# Gallus gallus prefoldin subunit 4 (NP_001264944.1)

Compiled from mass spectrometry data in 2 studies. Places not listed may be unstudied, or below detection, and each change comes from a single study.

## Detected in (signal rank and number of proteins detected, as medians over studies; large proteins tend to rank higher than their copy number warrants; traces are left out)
  egg tooth; #830 of 1400 (1 study)
  upper beak epithelium; #930 of 1500 (1 study)
  DF-1 cells (Gallus gallus with Infectious bursal disease virus); #2000 of 2900 (1 study)